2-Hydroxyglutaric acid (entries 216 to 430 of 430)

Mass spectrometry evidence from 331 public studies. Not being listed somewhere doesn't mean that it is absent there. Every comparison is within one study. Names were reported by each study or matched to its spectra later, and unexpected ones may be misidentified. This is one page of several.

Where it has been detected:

* cecum (Mus musculus with Escherichia coli)	1 study
* hematopoietic stem and progenitor cells (Mus musculus)	1 study
* cecum (Mus musculus with microbial community)	1 study
* intestinal epithelial cells (Mus musculus)	1 study
* Fh1fl/fl cells (Mus musculus)	1 study
* Fh1-/- cells (Mus musculus)	1 study
* kidney epithelial cells (Mus musculus)	1 study
* heart ventricle (Mus musculus)	1 study
* subcutaneous adipose tissue (Mus musculus)	1 study
* spleen B cells (Mus musculus)	1 study
* macrophages (Mus musculus)	1 study
* tumor-associated myeloid cells (Mus musculus)	1 study
* eye organoids (Mus musculus)	1 study
* cecal contents (Mus musculus with Eggerthella lenta)	1 study
* large intestine contents (Mus musculus)	1 study
* large intestine contents (Mus musculus with Eggerthella lenta)	1 study
* small intestine contents (Mus musculus)	1 study
* small intestine contents (Mus musculus with Eggerthella lenta)	1 study
* choroid plexus (Mus musculus)	1 study
* dorsal root ganglion (Mus musculus)	1 study
* cultured kidney cells (Mus musculus)	1 study
* fetal brain (Mus musculus)	1 study
* fetal heart (Mus musculus)	1 study
* fetal liver (Mus musculus)	1 study
* placenta (Mus musculus)	1 study
* MEL cells (Mus musculus)	1 study
* erythroid progenitor cells (Mus musculus)	1 study
* brainstem (Mus musculus)	1 study
* small intestine (Mus musculus)	1 study
* colon mucosa (Mus musculus)	1 study
* microglia (Mus musculus)	1 study
* stomach contents (Mus musculus)	1 study
* proximal small intestine contents (Mus musculus)	1 study
* mid small intestine contents (Mus musculus)	1 study
* distal small intestine contents (Mus musculus)	1 study
* feces (Mus musculus with Limosilactobacillus reuteri)	1 study
* bronchoalveolar lavage fluid (Mus musculus)	1 study
* Pfa1 cells (Mus musculus)	1 study
* extensor digitorum longus muscle (Mus musculus)	1 study
* MPNST cell lines (Mus musculus)	1 study
* 3T3-L1 cells (Mus musculus)	1 study
* natural killer cells (Mus musculus)	1 study
* portal vein plasma (Mus musculus)	1 study
* small cell lung cancer cells (Mus musculus)	1 study
* T cells (Mus musculus)	1 study
* leaf (Nicotiana tabacum)	1 study
* leaf (Nicotiana tabacum with Cucumber mosaic virus)	1 study
* edible part (Ocimum basilicum)	1 study
* leaf (Ocimum basilicum)	1 study
* skeletal muscle (Oryctolagus cuniculus)	1 study
* caryopsis (Oryza sativa)	1 study
* whole plant (Oryza sativa)	1 study
* rumen fluid (Ovis aries)	1 study
* edible part (Phaseolus vulgaris)	1 study
* fruit (Phoenix dactylifera)	1 study
* duodenum (Rattus norvegicus)	1 study
* ileum (Rattus norvegicus)	1 study
* blood serum (Rattus norvegicus)	1 study
* esophageal epithelium (Rattus norvegicus)	1 study
* gastrocnemius muscle (Rattus norvegicus)	1 study
* kidney (Rattus norvegicus)	1 study
* lung (Rattus norvegicus)	1 study
* brown adipose tissue (Rattus norvegicus)	1 study
* white adipose tissue (Rattus norvegicus)	1 study
* right atrium (Rattus norvegicus)	1 study
* fruit (Solanum lycopersicum)	1 study
* edible part (Spinacia oleracea)	1 study
* cultured cells (Staphylococcus aureus)	1 study
* feces (Sus scrofa)	1 study
* feces (Sus scrofa with Escherichia coli)	1 study
* skeletal muscle (Sus scrofa)	1 study
* seed (Vigna unguiculata)	1 study
* wine (Vitis vinifera)	1 study
* whole tadpole (Xenopus tropicalis)	1 study
* gut (microbial community with Mus musculus)	1 study
* small intestine contents (microbial community with Mus musculus)	1 study
* cecal contents (microbial community with Mus musculus)	1 study
* feces (microbial community with Mus musculus)	1 study
* feces (microbial community with Canis lupus familiaris)	1 study

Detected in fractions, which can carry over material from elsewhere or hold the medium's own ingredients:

* culture medium (Homo sapiens)	2 studies
* culture medium (Mus musculus)	2 studies
* cultured cells, culture medium (Acinetobacter johnsonii)	1 study
* cultured cells, culture medium (Acinetobacter radioresistens)	1 study
* cultured cells, culture medium (Eggerthella lenta)	1 study
* cultured cells, culture medium (Escherichia coli)	1 study
* breast milk, fat fraction (Homo sapiens)	1 study
* breast milk, skim fraction (Homo sapiens)	1 study
* DIPG cells, culture medium (Homo sapiens)	1 study
* cardiac fibroblasts, culture medium (Homo sapiens)	1 study
* CAR-T cells, culture medium (Homo sapiens)	1 study
* erythrocyte culture medium, culture medium (Homo sapiens with Babesia divergens)	1 study
* HL-1 cells, culture medium (Mus musculus)	1 study
* cortical astrocytes, culture medium (Mus musculus)	1 study
* cultured cells, culture medium (Veillonella parvula)	1 study
* reactor water, culture medium (microbial community)	1 study

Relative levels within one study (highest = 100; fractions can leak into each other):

* Canis lupus familiaris: rectum 100, colon 84, ileum 60, duodenum 23

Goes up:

* human 143B osteosarcoma cells; antimycin and myxothiazol (24 h) vs ethanol vehicle, in wild-type cells: 5.6x (n=3)
* human 143B osteosarcoma cells; antimycin and myxothiazol (24 h) vs ethanol vehicle, in ScURA-expressing cells: 4.2x (n=3)
* mouse 3T3-L1 cells; MDI differentiation day 4 vs undifferentiated: 1.8x (n=3)
* mouse 3T3-L1 cells; MDI differentiation day 8 vs undifferentiated: 5.7x (n=3)
* mouse 3T3-L1 cells; day 7 of differentiation vs day 0, control siRNA: 3x (n=3)
* mouse 3T3-L1 cells; dimethyl-α-KG vs none, Idh3b siRNA, day 7 of differentiation: 4.4x (n=3)
* human 786-M1A clear cell renal carcinoma metastatic cells cultured in Plasmax with 2.5% FBS vs human HK2 renal proximal tubule epithelial cells cultured in Plasmax with 2.5% FBS; 786-M1A ccRCC cells vs HK2 renal epithelial cells: 2.1x (n=12)
* human 786-M2A clear cell renal carcinoma metastatic cells cultured in Plasmax with 2.5% FBS vs human HK2 renal proximal tubule epithelial cells cultured in Plasmax with 2.5% FBS; 786-M2A ccRCC cells vs HK2 renal epithelial cells: 2.1x (n=12)
* human 786-O clear cell renal carcinoma cells cultured in Plasmax with 2.5% FBS vs human HK2 renal proximal tubule epithelial cells cultured in Plasmax with 2.5% FBS; 786-O ccRCC cells vs HK2 renal epithelial cells: 2.2x (n=12)
* blood plasma of fasting northern elephant seals; 120 min vs 0 min of insulin infusion, late fasting: 2.7x (n=5)
* blood plasma of lactating Holstein cows given a triglyceride infusion and fasted for 16 h; LPS vs saline, 8 h after administration: 1.8x (n=5)
* serum of male student race-walking athletes; immediately after race walk vs before race walk: 1.5x (n=19)
* mouse bone marrow-derived macrophages; LPS (24 h) vs untreated, in Nos2 knockout: 1.7x (n=5)
* mouse bone marrow-derived macrophages; Nos2 knockout vs wild type, both with LPS for 24 h: 1.7x (n=5)
* mature seeds (caryopses) of rice; cultivar Kasalath (indica) vs cultivar Nipponbare (japonica): 2.6x (n=4)
* cecal content of cefoperazone-treated adult C57BL/6 mice; 24 h after C. difficile challenge vs before challenge: 8.6x (n=7)
* cecal content of cefoperazone-treated adult C57BL/6 mice; 30 h after C. difficile challenge vs before challenge: 7.7x (n=7)
* cecal contents of C57BL/6 mice; DSS colitis (1.5% DSS for 5 days) vs control: 3x (n=5)
* cecal contents of male 129S6 mice fed a high-fat diet vs cecal contents of male C57BL/6J mice fed a high-fat diet; 129S6 vs C57BL/6J: 1.9x (n=6)
* cecal contents of specific-pathogen-free female BALB/c mice; fiber-rich diet vs fiber-free diet: 2.6x (n=4)
* cecal contents of BALB/c mice colonized with a 14-member synthetic human gut microbiota; fiber-rich vs fiber-free diet, both colonized with 14SM: 2.9x (n=4)
* cecal contents of BALB/c mice colonized with a 14-member synthetic human gut microbiota vs cecal contents of germ-free BALB/c mice; 14SM colonization vs germ-free, both on fiber-free diet: 3.2x (n=4)
* cecal contents of BALB/c mice colonized with a 14-member synthetic human gut microbiota vs cecal contents of germ-free BALB/c mice; 14SM colonization vs germ-free, both on fiber-rich diet: 7x (n=4)
* colon of mice; 9 Gy irradiation vs not irradiated, both after saline infusion: 2.4x (n=4)
* Salmonella enterica serovar Typhimurium cells grown in M9 minimal medium; ridA knockout vs wild type: 4x (n=6)
* Salmonella enterica serovar Typhimurium cells grown in M9 minimal medium; ridA Rid2 Rid7 triple knockout vs wild type: 2.5x (n=6)
* Salmonella enterica cells grown in M9 minimal medium; ridA knockout vs wild type: 8.9x (n=6)
* Salmonella enterica cells grown in M9 minimal medium; ridA Rid2 Rid7 triple knockout vs wild type: 2.1x (n=6)
* Saccharomyces cerevisiae cells grown in YPGE medium; 37 °C vs 30 °C, wild type: 2.1x (n=5)
* Saccharomyces cerevisiae cells grown in YPGE medium; 37 °C vs 30 °C, atg3 null: 2.3x (n=5)
* Saccharomyces cerevisiae cells grown in YPGE medium; 37 °C vs 30 °C, atg32 null: 2.1x (n=5)
* Saccharomyces cerevisiae cells grown in synthetic complete medium; histone H3 H113N mutant vs wild type: 2.7x (n=5)
* Saccharomyces cerevisiae cells grown in synthetic complete medium; GSH1 deletion vs wild type: 1.6x (n=5)
* culture supernatant of Eggerthella lenta in defined EDM1 medium; 10 mM acetate vs 0 mM acetate in DSM 2243 cultures at 50 h: 7.8x (n=3)
* culture supernatant of Eggerthella lenta in defined EDM1 medium; 10 mM acetate vs 0 mM acetate in AB8n2 cultures at 50 h: 9.5x (n=3)
* culture supernatant of Eggerthella lenta in defined EDM1 medium; 10 mM acetate vs 0 mM acetate in Valencia cultures at 50 h: 13x (n=3)
* Salmonella enterica cells grown in MOPS-glucose minimal medium; 400 µM H2O2 (30 min) vs untreated: 1.8x (n=5)
* complete vascular smooth muscle cell growth medium vs complete vascular smooth muscle cell growth medium, not exposed to cells; medium conditioned 24 h by pulmonary artery smooth muscle cells vs fresh growth medium: 2.2x (n=3)
* mitochondrial fraction of patient-derived H3K27M diffuse intrinsic pontine glioma cells; alpha-ketoglutarate added vs none, both in glutamine-free medium: 2.5x (n=5)
* human DIPG IV H3K27M glioma cells; glutamine-free medium vs regular medium with glutamine: 2.3x (n=3)
* culture medium of human DIPG IV H3K27M glioma cells; glutamine-free medium with alpha-ketoglutarate vs regular medium with glutamine: 12x (n=3)
* culture medium of human DIPG XVII H3K27M glioma cells; glutamine-free medium with alpha-ketoglutarate vs regular medium with glutamine: 45x (n=3)
* feces of germ-free C57BL/6 mice; Clostridia consortium colonization vs germ-free: 5.3x (n=4)
* feces of healthy adult domestic shorthair cats; clindamycin with placebo (days 26-28) vs baseline: 3.7x (n=8)
* feces of infants and young children; age 2 months vs birth: 3.5x (n=40)
* feces of infants and young children; age 6 months vs birth: 2.4x (n=40)
* feces of female C57BL/6J mice bearing subcutaneous tumors; high-cellulose purified diet with 8% inulin vs low-fiber purified diet, both with anti-PD-1: 4x (n=6)
* heads of adult Drosophila melanogaster; neuronal human alpha-synuclein expression vs control: 1.9x (n=3)
* human HEK293T cells; UQCRC1 knockout vs wild type: 18x (n=6)
* human HOG oligodendroglioma cells expressing IDH1 R132H vs human HOG oligodendroglioma cells expressing empty vector; IDH1 R132H vs empty vector, both with DMSO: 34x (n=8)
* intestinal epithelial cells from the proximal small intestine of adult Dars2 fl/fl mice; Dars2 knockout vs control, both Dars2 fl/fl mice given tamoxifen: 2.4x (n=8)
* human K562 cells cultured in RPMI; 100 nM folic acid vs 2,000 nM folic acid (6 days): 1.5x (n=4)
* human K562 cells; 100 nM folic acid for 8 days vs 2,000 nM folic acid: 1.7x (n=3)
* kidney cortex of adult male C57BL/6 mice; vitamin A-deficient diet vs regular chow, in wild type mice: 2.6x (n=4)
* liver of adult female BALB/c mice; 4T1 breast cancer (14 days) vs sham, in wild type: 2.7x (n=5)
* liver of adult female BALB/c mice; 4T1 breast cancer (14 days) vs sham, in Nnmt knockout: 2.6x (n=5)
* liver of adult mice with AAV-mediated hepatocyte Cox10 deletion or floxed controls; Cox10 knockout vs Cox10 floxed control: 2x (n=5)
* liver of adult male C57BL/6J mice; CSF1-Fc vs saline, both after 24 h fast: 1.7x (n=4)
* liver of adult male C57BL/6J mice; high-fat high-sucrose diet vs chow diet: 1.9x (n=3)
* FACS-sorted microglia from 1-year-old Cx3cr1-creERT2 mice after tamoxifen; RISP knockout vs heterozygous control: 4.9x (n=6)
* differentiated mouse podocyte cell line cells; Tug1 knockdown vs pLKO control: 1.7x (n=3)
* seeds of cowpea (Vigna unguiculata); germinated 24 h (30 °C, 6 h light, 110% water) vs soaked 5 h: 2300000x (n=3)
* gastrocnemius skeletal muscle of pigs; Pseudomonas aeruginosa sepsis (18 h) vs saline infusion: 1.7x (n=8)
* cooked pectoralis profundus muscle of Black Angus cattle; pasture-finished vs grain-finished: 1.6x (n=17)
* spleen of mice; 9 Gy irradiation vs not irradiated, both saline-infused: 1.7x (n=4)
* spleen of mice; 9 Gy irradiation vs not irradiated, both iron-infused: 2.2x (n=5)
* spleen of mice; 10 Gy irradiation vs not irradiated, both iron-infused: 1.7x (n=5)
* CD3/CD28-activated OT-1 T cells from mouse splenocytes; E8I-Cre ATF4 transgene expression vs no-Cre control: 2x (n=4)

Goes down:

* serum of children; Plasmodium falciparum malaria vs before infection: 2.7x (n=99)
* serum of adult male C57BL/6 mice; chronic Toxoplasma gondii infection (7 weeks) vs uninfected: 2.8x (n=8)
* serum of adult mice; TgLC vs TgL mice after tamoxifen, both fed: 1.8x (n=4)
* bone marrow-derived macrophages from mice, cultured with L929-conditioned medium; LPS priming and ATP stimulation vs untreated: 2x (n=4)
* OT-I CD8+ T cells from mouse spleen and lymph nodes, activated in culture with anti-CD3 and anti-CD28; GOT1 knockout vs wild type, activated for 24 h: 1.5x (n=3)
* cecal contents of adult C57BL/6 mice; streptomycin treatment vs untreated: 4.7x (n=4)
* cecal contents of 129S1/SvImJ mice; metronidazole vs placebo, both on high-fat diet: 6x (n=4)
* cecal contents of 129S1/SvImJ mice; vancomycin vs placebo, both on high-fat diet: 27x (n=4)
* cecal contents of 129S6/SvEvTac mice; vancomycin vs placebo, both on high-fat diet: 2.8x (n=4)
* cecal contents of C57BL/6J mice; metronidazole vs placebo, both on high-fat diet: 12x (n=4)
* cecal contents of C57BL/6J mice; vancomycin vs placebo, both on high-fat diet: 27x (n=4)
* cecal contents of gnotobiotic Swiss Webster mice colonized with B. thetaiotaomicron, C. sporogenes and E. coli; wild-type C. difficile R20291 infection vs uninfected: 12x (n=4)
* cecal contents of gnotobiotic Swiss Webster mice colonized with B. thetaiotaomicron, C. sporogenes and E. coli; wild-type vs toxin-deficient C. difficile R20291 infection: 15x (n=5)
* luminal contents of the cecum of C57BL/6 mice; amoxicillin vs vehicle: 9x (n=6)
* cecum tissue of 8-week-old female C57BL/6J mice; ampicillin vs vehicle, both with mock gavage: 1.8x (n=5)
* luminal contents of the colon of C57BL/6 mice; amoxicillin vs vehicle: 3.3x (n=5)
* cells of Staphylococcus aureus hVISA strain MM66; VISA mutant 2 vs parent strain MM66: 2.2x (n=3)
* cells of Staphylococcus aureus hVISA strain MM66; VISA mutant 3 vs parent strain MM66: 1.6x (n=3)
* Saccharomyces cerevisiae cells grown in YPAD medium; rapamycin vs DMSO, wild-type: 2.9x (n=4)
* Saccharomyces cerevisiae cells grown in YPAD medium; rapamycin vs DMSO, gem1 knockout: 3.8x (n=4)
* met6 knockout Saccharomyces cerevisiae CEN.PK cells; 2 h methionine removal vs 0 h (methionine-supplemented): 3.4x (n=3)
* met6 knockout Saccharomyces cerevisiae CEN.PK cells; 4 h methionine removal vs 0 h (methionine-supplemented): 2.2x (n=3)
* met6 knockout Saccharomyces cerevisiae CEN.PK cells; 15 h methionine removal vs 0 h (methionine-supplemented): 3.3x (n=3)
* culture medium of human DIPG XVII H3K27M glioma cells; glutamine-free medium vs regular medium with glutamine: 1.7x (n=3)
* feces of germ-free C57BL/6 mice; Escherichia coli colonization vs germ-free: 2.6x (n=3)
* stool of people with primary Clostridioides difficile infection; week 4 vs week 1 after diagnosis: 1.9x (n=36)
* mouse Fh1-/- kidney-derived cell clones CL1 and CL19 vs mouse Fh1fl/fl kidney-derived cells; Fh1 knockout vs Fh1fl/fl, both with non-targeting siRNA: 2.3x (n=5)
* heads of adult Drosophila melanogaster flies; high-fat diet (cornmeal + 15% coconut oil) vs non-fat cornmeal diet: 2.5x (n=24)
* human HEK293T cells; SDHB knockout vs wild type: 1.6x (n=6)
* human HOG oligodendroglioma cells expressing empty vector; BAY 2402234 vs DMSO, in empty-vector cells: 1.9x (n=8)
* human K562 cells; 1000 nM methotrexate (24 h) vs vehicle: 4.4x (n=10)
* L1 larvae of Caenorhabditis elegans; starvation (4 h) vs feeding (4 h), both empty vector RNAi: 1.7x (n=3)
* whole 7-day-old zebrafish larvae; ndufs2-/- vs wild type: 2x (n=3)
* liver of male ZDF rats; 17 weeks (vehicle, 6 weeks) vs 11 weeks baseline: 2.1x (n=8)
* human MDA-MB-468 breast cancer cells; homocysteine medium (12 h) vs methionine medium: 1.9x (n=4)
* human MDA-MB-468 breast cancer cells; homocysteine medium (24 h) vs methionine medium: 1.8x (n=4)
* human MDA-MB-468 breast cancer cells; homocysteine medium (48 h) vs methionine medium: 3x (n=4)
* human MDS-L myelodysplastic syndrome cells; 100 nM OT82 vs untreated: 2.1x (n=4)
* mouse erythroleukemia (MEL) cells; 100 nM folic acid vs 2000 nM folic acid, both with vehicle: 1.7x (n=3)
* mouse erythroleukemia (MEL) cells; AICAR (500 nM) vs vehicle, both in 2000 nM folic acid: 1.6x (n=3)
* mouse erythroleukemia (MEL) cells in culture; 100 nM folic acid for 2 days vs 2,000 nM folic acid: 1.6x (n=4)
* seeds of cowpea (Vigna unguiculata); soaked 5 h vs control (unsoaked) seeds: 1400000x (n=3)
* seeds of Lens culinaris cv. Anicia; early imbibition at 25°C (12 h) vs dry seeds: 2000x (n=3)
* seeds of Lens culinaris cv. Anicia; early imbibition at 30°C (8 h) vs dry seeds: 2000x (n=3)
* whole seedlings of Arabidopsis thaliana Col-0 grown in liquid culture; Ky-2 vs untreated, no NaCl: 5.3x (n=3)
* lower small intestine contents of adult C57BL/6 mice; streptomycin treatment vs untreated: 5.1x (n=4)

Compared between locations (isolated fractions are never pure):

* Mus musculus blood plasma; portal vein plasma vs cardiac plasma, both on chow diet: 1.7x higher (n=8)
* Mus musculus; cerebellum vs cerebral cortex, both 16 weeks old: 1.9x lower (n=16)
* intestinal contents of healthy adult dogs; colon vs ileum: 3x higher (n=6)
* Mus musculus; kidney vs liver: 2.5x higher (n=3)
* Homo sapiens; left ventricle vs right ventricle, in ischaemic cardiomyopathy: 1.5x higher (n=11)